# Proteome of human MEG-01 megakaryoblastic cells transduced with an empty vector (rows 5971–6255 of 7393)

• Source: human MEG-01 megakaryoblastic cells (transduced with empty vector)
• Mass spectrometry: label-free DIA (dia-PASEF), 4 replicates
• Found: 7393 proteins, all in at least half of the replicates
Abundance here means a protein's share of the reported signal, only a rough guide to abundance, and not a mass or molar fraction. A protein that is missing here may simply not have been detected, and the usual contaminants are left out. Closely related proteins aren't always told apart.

• FBXW11 F-box/WD repeat-containing protein 11 | 9.6 ppm
• TACC2 Transforming acidic coiled-coil-containing protein 2 | 9.6 ppm
• CETN2 Centrin-2 | 9.6 ppm
• FOXP4 Forkhead box protein P4 | 9.5 ppm
• C16orf87 UPF0547 protein C16orf87 | 9.5 ppm
• REL Proto-oncogene c-Rel | 9.5 ppm
• TP53BP2 Apoptosis-stimulating of p53 protein 2 | 9.5 ppm
• ECT2 Protein ECT2 | 9.5 ppm
• ZFAND2B AN1-type zinc finger protein 2B | 9.5 ppm
• TTF1 Transcription termination factor 1 | 9.5 ppm
• SENP6 Sentrin-specific protease 6 | 9.5 ppm
• CCPG1 Cell cycle progression protein 1 | 9.5 ppm
• MICALL1 MICAL-like protein 1 | 9.5 ppm
• IQSEC1 IQ motif and SEC7 domain-containing protein 1 | 9.5 ppm
• VMA12 Vacuolar ATPase assembly protein VMA12 | 9.5 ppm
• ARL4A ADP-ribosylation factor-like protein 4A | 9.5 ppm
• ZFYVE9 Zinc finger FYVE domain-containing protein 9 | 9.5 ppm
• HIP1R Huntingtin-interacting protein 1-related protein | 9.5 ppm
• KLHL42 Kelch-like protein 42 | 9.5 ppm
• TAF1 Transcription initiation factor TFIID subunit 1 | 9.5 ppm
• PAPOLG Poly(A) polymerase gamma | 9.4 ppm
• PLPP6 Polyisoprenoid diphosphate/phosphate phosphohydrolase PLPP6 | 9.4 ppm
• PPFIBP2 Liprin-beta-2 | 9.4 ppm
• CD4 T-cell surface glycoprotein CD4 | 9.4 ppm
• TMEM87A Transmembrane protein 87A | 9.4 ppm
• ING1 Inhibitor of growth protein 1 | 9.4 ppm
• PLCB4 1-phosphatidylinositol 4,5-bisphosphate phosphodiesterase beta-4 | 9.4 ppm
• TMEM222 Transmembrane protein 222 | 9.4 ppm
• SLC11A2 Natural resistance-associated macrophage protein 2 | 9.4 ppm
• TAF3 Transcription initiation factor TFIID subunit 3 | 9.4 ppm
• CENPK Centromere protein K | 9.4 ppm
• DNA2 DNA replication ATP-dependent helicase/nuclease DNA2 | 9.4 ppm
• DUSP22 Dual specificity protein phosphatase 22 | 9.4 ppm
• HSDL1 Inactive hydroxysteroid dehydrogenase-like protein 1 | 9.4 ppm
• OSTM1 Osteopetrosis-associated transmembrane protein 1 | 9.4 ppm
• GALNT4 Polypeptide N-acetylgalactosaminyltransferase 4 | 9.4 ppm
• NCOR2 Nuclear receptor corepressor 2 | 9.3 ppm
• PHC3 Polyhomeotic-like protein 3 | 9.3 ppm
• ZNF644 Zinc finger protein 644 | 9.3 ppm
• WDR47 WD repeat-containing protein 47 | 9.3 ppm
• TJAP1 Tight junction-associated protein 1 | 9.3 ppm
• RBIS Ribosomal biogenesis factor | 9.3 ppm
• CEP131 Centrosomal protein of 131 kDa | 9.3 ppm
• RHBDD1 Rhomboid-related protein 4 | 9.3 ppm
• KCTD12 BTB/POZ domain-containing protein KCTD12 | 9.3 ppm
• SEC14L2 SEC14-like protein 2 | 9.3 ppm
• GLB1L2 Beta-galactosidase-1-like protein 2 | 9.3 ppm
• CEP63 Centrosomal protein of 63 kDa | 9.3 ppm
• TATDN3 Deoxyribonuclease TATDN3 | 9.3 ppm
• ZNF629 Zinc finger protein 629 | 9.3 ppm
• KIF18B Kinesin-like protein KIF18B | 9.3 ppm
• MIF4GD MIF4G domain-containing protein | 9.3 ppm
• PAG1 Phosphoprotein associated with glycosphingolipid-enriched microdomains 1 | 9.3 ppm
• CTDSP1 Carboxy-terminal domain RNA polymerase II polypeptide A small phosphatase 1 | 9.3 ppm
• GALC Galactocerebrosidase | 9.3 ppm
• MMAA Methylmalonic aciduria type A protein, mitochondrial | 9.3 ppm
• CEP250 Centrosome-associated protein CEP250 | 9.3 ppm
• ASXL2 Putative Polycomb group protein ASXL2 | 9.3 ppm
• PPP1R35 Protein phosphatase 1 regulatory subunit 35 | 9.3 ppm
• SH3PXD2B SH3 and PX domain-containing protein 2B | 9.3 ppm
• HDHD3 Haloacid dehalogenase-like hydrolase domain-containing protein 3 | 9.3 ppm
• POMGNT1 Protein O-linked-mannose beta-1,2-N-acetylglucosaminyltransferase 1 | 9.2 ppm
• AFF1 AF4/FMR2 family member 1 | 9.2 ppm
• NFATC3 Nuclear factor of activated T-cells, cytoplasmic 3 | 9.2 ppm
• TAPBPL Tapasin-related protein | 9.2 ppm
• PIP4P2 Type 2 phosphatidylinositol 4,5-bisphosphate 4-phosphatase | 9.2 ppm
• MFSD3 Major facilitator superfamily domain-containing protein 3 | 9.2 ppm
• FGFR1OP2 FGFR1 oncogene partner 2 | 9.2 ppm
• TTC17 Tetratricopeptide repeat protein 17 | 9.2 ppm
• CENPS Centromere protein S | 9.2 ppm
• NR3C1 Glucocorticoid receptor | 9.2 ppm
• MTCL2 Microtubule cross-linking factor 2 | 9.2 ppm
• CCND2 G1/S-specific cyclin-D2 | 9.2 ppm
• ATP2B3 Plasma membrane calcium-transporting ATPase 3 | 9.2 ppm
• RSBN1L Lysine-specific demethylase RSBN1L | 9.2 ppm
• PRDM2 PR domain zinc finger protein 2 | 9.2 ppm
• DMAC1 Distal membrane-arm assembly complex protein 1 | 9.2 ppm
• CDAN1 Codanin-1 | 9.2 ppm
• ERCC1 DNA excision repair protein ERCC-1 | 9.2 ppm
• APAF1 Apoptotic protease-activating factor 1 | 9.2 ppm
• HUS1 Checkpoint protein HUS1 | 9.1 ppm
• TRIM32 E3 ubiquitin-protein ligase TRIM32 | 9.1 ppm
• ELF2 ETS-related transcription factor Elf-2 | 9.1 ppm
• DCAF10 DDB1- and CUL4-associated factor 10 | 9.1 ppm
• KLHL26 Kelch-like protein 26 | 9.1 ppm
• EME1 Structure-specific endonuclease subunit EME1 | 9.1 ppm
• PHF19 PHD finger protein 19 | 9.1 ppm
• RYBP RING1 and YY1-binding protein | 9.1 ppm
• EVL Ena/VASP-like protein | 9.1 ppm
• HELB DNA helicase B | 9.1 ppm
• EAF1 ELL-associated factor 1 | 9.1 ppm
• PTPRF Receptor-type tyrosine-protein phosphatase F | 9.1 ppm
• MAN1B1 Endoplasmic reticulum mannosyl-oligosaccharide 1,2-alpha-mannosidase | 9.1 ppm
• SPATS2L SPATS2-like protein | 9.1 ppm
• ELOVL6 Very long chain fatty acid elongase 6 | 9.1 ppm
• KIAA0930 Uncharacterized protein KIAA0930 | 9.1 ppm
• NEU3 Sialidase-3 | 9.1 ppm
• TRMU Mitochondrial tRNA-specific 2-thiouridylase 1 | 9.1 ppm
• SCYL3 Protein-associating with the carboxyl-terminal domain of ezrin | 9 ppm
• CENPN Centromere protein N | 9 ppm
• SLC9A6 Sodium/hydrogen exchanger 6 | 9 ppm
• SLC2A4 Solute carrier family 2, facilitated glucose transporter member 4 | 9 ppm
• MID1IP1 Mid1-interacting protein 1 | 9 ppm
• LAT Linker for activation of T-cells family member 1 | 9 ppm
• APOBEC3G DNA dC->dU-editing enzyme APOBEC-3G | 9 ppm
• TCF3 Transcription factor E2-alpha | 9 ppm
• MRPL32 Large ribosomal subunit protein bL32m | 9 ppm
• DYNC2I1 Cytoplasmic dynein 2 intermediate chain 1 | 9 ppm
• MTM1 Myotubularin | 9 ppm
• ZNF773 Zinc finger protein 773 | 8.9 ppm
• ZFYVE16 Zinc finger FYVE domain-containing protein 16 | 8.9 ppm
• ERVMER34-1 Endogenous retroviral envelope protein HEMO | 8.9 ppm
• TRPT1 tRNA 2'-phosphotransferase 1 | 8.9 ppm
• TFE3 Transcription factor E3 | 8.9 ppm
• UTY/KDM6A Histone demethylase UTY | 8.9 ppm
• CHFR E3 ubiquitin-protein ligase CHFR | 8.9 ppm
• ATF2 Cyclic AMP-dependent transcription factor ATF-2 | 8.9 ppm
• VEZT Vezatin | 8.9 ppm
• ZBTB7A Zinc finger and BTB domain-containing protein 7A | 8.9 ppm
• CCNL2 Cyclin-L2 | 8.9 ppm
• EPN3/EPN1 Epsin-3 | 8.9 ppm
• RALGAPA1 Ral GTPase-activating protein subunit alpha-1 | 8.9 ppm
• ZNF121 Zinc finger protein 121 | 8.9 ppm
• PDE4A 3',5'-cyclic-AMP phosphodiesterase 4A | 8.9 ppm
• ZNF691 Zinc finger protein 691 | 8.9 ppm
• KCTD18 BTB/POZ domain-containing protein KCTD18 | 8.9 ppm
• MVP Major vault protein | 8.8 ppm
• LANCL3 LanC-like protein 3 | 8.8 ppm
• STK32C Serine/threonine-protein kinase 32C | 8.8 ppm
• TAF10 Transcription initiation factor TFIID subunit 10 | 8.8 ppm
• KIF13A Kinesin-like protein KIF13A | 8.8 ppm
• TIMM17A Mitochondrial import inner membrane translocase subunit Tim17-A | 8.8 ppm
• BCAS3 BCAS3 microtubule associated cell migration factor | 8.8 ppm
• ZHX2 Zinc fingers and homeoboxes protein 2 | 8.8 ppm
• PIGO GPI ethanolamine phosphate transferase 3, catalytic subunit | 8.8 ppm
• FLCN Folliculin | 8.8 ppm
• PARP10 Protein mono-ADP-ribosyltransferase PARP10 | 8.8 ppm
• TRIM14 Tripartite motif-containing protein 14 | 8.8 ppm
• MEF2A Myocyte-specific enhancer factor 2A | 8.8 ppm
• TXNDC16 Thioredoxin domain-containing protein 16 | 8.8 ppm
• SPECC1 Cytospin-B | 8.8 ppm
• NCOA7 Nuclear receptor coactivator 7 | 8.8 ppm
• TTC13 Tetratricopeptide repeat protein 13 | 8.8 ppm
• INSR Insulin receptor | 8.8 ppm
• CHST14 Carbohydrate sulfotransferase 14 | 8.8 ppm
• SIK3 Serine/threonine-protein kinase SIK3 | 8.8 ppm
• NFX1 Transcriptional repressor NF-X1 | 8.8 ppm
• CRYM Ketimine reductase mu-crystallin | 8.8 ppm
• PWWP2A PWWP domain-containing protein 2A | 8.8 ppm
• CLEC16A Protein CLEC16A | 8.8 ppm
• KANSL2 KAT8 regulatory NSL complex subunit 2 | 8.8 ppm
• KCTD9 BTB/POZ domain-containing protein KCTD9 | 8.8 ppm
• FAM78A Protein FAM78A | 8.8 ppm
• GPR180 Integral membrane protein GPR180 | 8.7 ppm
• TDRD7 Tudor domain-containing protein 7 | 8.7 ppm
• RIC1 Guanine nucleotide exchange factor subunit RIC1 | 8.7 ppm
• PPP1R3D Protein phosphatase 1 regulatory subunit 3D | 8.7 ppm
• PCTP Phosphatidylcholine transfer protein | 8.7 ppm
• BLOC1S6 Biogenesis of lysosome-related organelles complex 1 subunit 6 | 8.7 ppm
• OAS3 2'-5'-oligoadenylate synthase 3 | 8.7 ppm
• ACTR5 Actin-related protein 5 | 8.7 ppm
• NFATC1 Nuclear factor of activated T-cells, cytoplasmic 1 | 8.7 ppm
• MELK Maternal embryonic leucine zipper kinase | 8.7 ppm
• ZNF8 Zinc finger protein 8 | 8.7 ppm
• MAZ Myc-associated zinc finger protein | 8.6 ppm
• ASB3 Ankyrin repeat and SOCS box protein 3 | 8.6 ppm
• SRSF8 Serine/arginine-rich splicing factor 8 | 8.6 ppm
• ST3GAL1 CMP-N-acetylneuraminate-beta-galactosamide-alpha-2,3-sialyltransferase 1 | 8.6 ppm
• ZMYM1 Zinc finger MYM-type protein 1 | 8.6 ppm
• KIAA0753 Protein moonraker | 8.6 ppm
• KMT2D Histone-lysine N-methyltransferase 2D | 8.6 ppm
• TMEM63A Mechanosensitive cation channel TMEM63A | 8.6 ppm
• DNAJB14 DnaJ homolog subfamily B member 14 | 8.6 ppm
• SLC43A1 Large neutral amino acids transporter small subunit 3 | 8.6 ppm
• TGFBR1 TGF-beta receptor type-1 | 8.6 ppm
• UNC119B Protein unc-119 homolog B | 8.6 ppm
• TSC22D2 TSC22 domain family protein 2 | 8.6 ppm
• CENATAC Centrosomal AT-AC splicing factor | 8.6 ppm
• EPC2 Enhancer of polycomb homolog 2 | 8.6 ppm
• SCAI Protein SCAI | 8.6 ppm
• POM121 Nuclear envelope pore membrane protein POM 121 | 8.6 ppm
• AP5Z1 AP-5 complex subunit zeta-1 | 8.6 ppm
• DIP2A Disco-interacting protein 2 homolog A | 8.6 ppm
• NFAT5 Nuclear factor of activated T-cells 5 | 8.6 ppm
• LIMD1 LIM domain-containing protein 1 | 8.6 ppm
• SH3BP2 SH3 domain-binding protein 2 | 8.6 ppm
• MSL2 E3 ubiquitin-protein ligase MSL2 | 8.6 ppm
• CTC1 CST complex subunit CTC1 | 8.6 ppm
• KNL1 Outer kinetochore KNL1 complex subunit KNL1 | 8.6 ppm
• NET1 Neuroepithelial cell-transforming gene 1 protein | 8.6 ppm
• RNF41 E3 ubiquitin-protein ligase NRDP1 | 8.6 ppm
• PAN2 PAN2-PAN3 deadenylation complex catalytic subunit PAN2 | 8.6 ppm
• ACBD5 Acyl-CoA-binding domain-containing protein 5 | 8.6 ppm
• SIX4 Homeobox protein SIX4 | 8.6 ppm
• CENPO Centromere protein O | 8.6 ppm
• ZNF385A Zinc finger protein 385A | 8.5 ppm
• ACSS3 Acyl-CoA synthetase short-chain family member 3, mitochondrial | 8.5 ppm
• CHKA Choline kinase alpha | 8.5 ppm
• ACBD7 Acyl-CoA-binding domain-containing protein 7 | 8.5 ppm
• ABITRAM Protein Abitram | 8.5 ppm
• EHBP1L1 EH domain-binding protein 1-like protein 1 | 8.5 ppm
• GPBP1L1 Vasculin-like protein 1 | 8.5 ppm
• SH2D2A SH2 domain-containing protein 2A | 8.5 ppm
• L1RE1 LINE-1 retrotransposable element ORF1 protein | 8.5 ppm
• EFCAB14 EF-hand calcium-binding domain-containing protein 14 | 8.5 ppm
• DPY19L4 Probable C-mannosyltransferase DPY19L4 | 8.5 ppm
• MAST4 Microtubule-associated serine/threonine-protein kinase 4 | 8.5 ppm
• NR1H2 Oxysterols receptor LXR-beta | 8.5 ppm
• BORCS8 BLOC-1-related complex subunit 8 | 8.5 ppm
• TOM1L2 TOM1-like protein 2 | 8.4 ppm
• APLF Aprataxin and PNK-like factor | 8.4 ppm
• RFX5 DNA-binding protein RFX5 | 8.4 ppm
• PHF12 PHD finger protein 12 | 8.4 ppm
• RBM45 RNA-binding protein 45 | 8.4 ppm
• LIN9 Protein lin-9 homolog | 8.4 ppm
• PKN3 Serine/threonine-protein kinase N3 | 8.4 ppm
• ZGPAT Zinc finger CCCH-type with G patch domain-containing protein | 8.4 ppm
• RAB12 Ras-related protein Rab-12 | 8.4 ppm
• GATA2 Endothelial transcription factor GATA-2 | 8.4 ppm
• LCMT2 tRNA wybutosine-synthesizing protein 4 | 8.4 ppm
• C5orf24 UPF0461 protein C5orf24 | 8.4 ppm
• GLIPR2 Golgi-associated plant pathogenesis-related protein 1 | 8.4 ppm
• TBC1D10C Carabin | 8.4 ppm
• L3HYPDH Trans-3-hydroxy-L-proline dehydratase | 8.4 ppm
• MALT1 Mucosa-associated lymphoid tissue lymphoma translocation protein 1 | 8.4 ppm
• ADARB1 Double-stranded RNA-specific editase 1 | 8.4 ppm
• SLC7A11 Cystine/glutamate transporter | 8.4 ppm
• ARL14EP ARL14 effector protein | 8.4 ppm
• SENP1 Sentrin-specific protease 1 | 8.4 ppm
• NEURL4 Neuralized-like protein 4 | 8.4 ppm
• ELAC1 Zinc phosphodiesterase ELAC protein 1 | 8.4 ppm
• NKAP NF-kappa-B-activating protein | 8.4 ppm
• MAP2K5 Dual specificity mitogen-activated protein kinase kinase 5 | 8.4 ppm
• PDIA2 Protein disulfide-isomerase A2 | 8.3 ppm
• NEIL2 Endonuclease 8-like 2 | 8.3 ppm
• SPOP Speckle-type POZ protein | 8.3 ppm
• MIGA2 Mitoguardin 2 | 8.3 ppm
• PI4K2B Phosphatidylinositol 4-kinase type 2-beta | 8.3 ppm
• BANP Protein BANP | 8.3 ppm
• TFAP4 Transcription factor AP-4 | 8.3 ppm
• ZDHHC13 Palmitoyltransferase ZDHHC13 | 8.3 ppm
• ERCC8 DNA excision repair protein ERCC-8 | 8.3 ppm
• TEDC1 Tubulin epsilon and delta complex protein 1 | 8.2 ppm
• KAT6A Histone acetyltransferase KAT6A | 8.2 ppm
• PLOD2 Procollagen-lysine,2-oxoglutarate 5-dioxygenase 2 | 8.2 ppm
• ALKBH4 Alpha-ketoglutarate-dependent dioxygenase alkB homolog 4 | 8.2 ppm
• COX11 Cytochrome c oxidase assembly protein COX11, mitochondrial | 8.2 ppm
• CCDC28A Coiled-coil domain-containing protein 28A | 8.2 ppm
• FCER1A High affinity immunoglobulin epsilon receptor subunit alpha | 8.2 ppm
• STARD4 StAR-related lipid transfer protein 4 | 8.2 ppm
• KCMF1 E3 ubiquitin-protein ligase KCMF1 | 8.2 ppm
• TPM1 Tropomyosin alpha-1 chain | 8.2 ppm
• VAV2 Guanine nucleotide exchange factor VAV2 | 8.2 ppm
• DCAF4 DDB1- and CUL4-associated factor 4 | 8.2 ppm
• ASXL1 Polycomb group protein ASXL1 | 8.2 ppm
• ABL2 Tyrosine-protein kinase ABL2 | 8.2 ppm
• ZNF318 Zinc finger protein 318 | 8.2 ppm
• PRXL2B Prostamide/prostaglandin F synthase | 8.2 ppm
• CT45A10/CT45A8/CT45A9/… Cancer/testis antigen family 45 member A10 | 8.2 ppm
• ARSA Arylsulfatase A | 8.2 ppm
• IRF2 Interferon regulatory factor 2 | 8.2 ppm
• GALNT10 Polypeptide N-acetylgalactosaminyltransferase 10 | 8.2 ppm
• MON1B Vacuolar fusion protein MON1 homolog B | 8.2 ppm
• AP5B1 AP-5 complex subunit beta-1 | 8.2 ppm
• IGSF8 Immunoglobulin superfamily member 8 | 8.2 ppm
• CUL9 Cullin-9 | 8.2 ppm
• TANGO6 Transport and Golgi organization protein 6 homolog | 8.2 ppm
• HLCS Biotin--protein ligase | 8.2 ppm
• RBM18 Probable RNA-binding protein 18 | 8.1 ppm
• RAI1 Retinoic acid-induced protein 1 | 8.1 ppm
• CETN3 Centrin-3 | 8.1 ppm
• COQ8B Atypical kinase COQ8B, mitochondrial | 8.1 ppm
• SLC25A52 Mitochondrial nicotinamide adenine dinucleotide transporter SLC25A52 | 8.1 ppm
• ADAT2 tRNA-specific adenosine deaminase 2 | 8.1 ppm
• VWA5A von Willebrand factor A domain-containing protein 5A | 8.1 ppm
• TAF5L TAF5-like RNA polymerase II p300/CBP-associated factor-associated factor 65 kDa subunit 5L | 8.1 ppm
• STK35 Serine/threonine-protein kinase 35 | 8.1 ppm
• MCRIP2 MAPK regulated corepressor interacting protein 2 | 8.1 ppm
• SLC9B2 Sodium/hydrogen exchanger 9B2 | 8.1 ppm
• BORCS6 BLOC-1-related complex subunit 6 | 8.1 ppm
• BCL2L11 Bcl-2-like protein 11 | 8.1 ppm
• WLS Protein wntless homolog | 8.1 ppm
• RINL Ras and Rab interactor-like protein | 8.1 ppm
• BCOR BCL-6 corepressor | 8.1 ppm
• SLC12A7 Solute carrier family 12 member 7 | 8 ppm